Arabidopsis thaliana GRF1 14-3-3-like protein GF14 chi

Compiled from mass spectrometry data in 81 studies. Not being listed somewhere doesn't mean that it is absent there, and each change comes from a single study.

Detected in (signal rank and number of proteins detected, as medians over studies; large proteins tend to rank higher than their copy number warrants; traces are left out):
• leaf epidermis	rank 55 of 3700 (1 study)
• cultured cells	rank 60 of 3500 (3 studies, 9 to 390)
• leaf epidermis (Arabidopsis thaliana with Fusarium graminearum)	rank 73 of 3600 (1 study)
• root	rank 94 of 4800 (7 studies, 46 to 900)
• whole plant	rank 95 of 4600 (5 studies, 24 to 250)
• seedling	rank 100 of 3800 (20 studies, middle half 61 to 210)
• cell suspension culture	rank 120 of 4800 (1 study)
• seedling (Arabidopsis thaliana with Actinacidiphila bryophytorum)	rank 100 of 2400 (1 study)
• seedling (Arabidopsis thaliana with Actinacidiphila cocklensis)	rank 100 of 2400 (1 study)
• leaf	rank 130 of 2100 (17 studies, middle half 90 to 200)
• shoot	rank 200 of 4100 (6 studies, 68 to 580)
• rosette	rank 220 of 2500 (5 studies, 46 to 520)
• seed	rank 320 of 4400 (2 studies, 250 to 380)
• mature pollen	rank 300 of 3700 (1 study)
• dry seed	rank 340 of 2800 (1 study)
• embryo	rank 300 of 1900 (1 study)
• leaf trichomes	rank 560 of 940 (1 study)

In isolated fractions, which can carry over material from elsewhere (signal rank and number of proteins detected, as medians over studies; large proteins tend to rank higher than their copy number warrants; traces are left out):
• hypocotyl, cytosol	rank 31 of 2900 (1 study)
• leaf, Golgi apparatus	rank 27 of 730 (1 study)
• root, plasma membrane	rank 87 of 4800 (1 study)
• hypocotyl, membranes	rank 41 of 910 (1 study)
• cotyledon, soluble fraction	rank 64 of 1800 (1 study)
• leaf, apoplastic fluid	rank 79 of 1300 (1 study)
• cell suspension culture, soluble fraction	rank 240 of 6000 (1 study)
• leaf, thylakoid membranes	rank 160 of 2000 (1 study)
• leaf nuclei, nuclear extract	rank 140 of 1600 (1 study)
• leaf, ammonium sulfate fraction	rank 140 of 1300 (1 study)
• cultured cells, clathrin-coated vesicles	rank 250 of 3400 (1 study)
• leaf, membranes	rank 230 of 2000 (2 studies, 77 to 380)
• leaf apoplast, apoplastic fluid	rank 240 of 1800 (1 study)
• seed, monosomes	rank 480 of 6300 (1 study)
• chloroplasts	rank 380 of 3700 (1 study)
• inflorescence, nuclei-enriched extract	rank 360 of 3200 (1 study)
• leaf apoplast, apoplastic fluid (Arabidopsis thaliana with Albugo laibachii)	rank 310 of 2000 (1 study)
• leaf apoplast, apoplastic fluid (Arabidopsis thaliana with Albugo candida)	rank 330 of 2000 (1 study)
• shoot, thylakoids	rank 380 of 2600 (1 study)
• seed, polysomes	rank 840 of 5300 (1 study)

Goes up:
• 6-day-old Arabidopsis thaliana gun1-102 mutant seedlings | lincomycin vs untreated, in gun1-102 mutant | 1.7× (n=3)

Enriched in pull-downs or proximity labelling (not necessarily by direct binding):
• GFP-trap pull-downs from rosette leaves of Arabidopsis thaliana 6 h after Pf0-1 avrRps4 infiltration | YFP-PAD4 pull-down vs YFP alone | 2.2× (n=4)
• anti-HA pull-downs of nuclear extracts from Arabidopsis thaliana seedlings | 3HA-mCherry-FD pull-down vs control pull-down | 13× (n=3)
• anti-GFP pull-downs from 3-week-old Arabidopsis thaliana plants | AtMC3-GFP pull-down vs wild-type (no GFP) pull-down, both well-watered | 2.9× (n=4)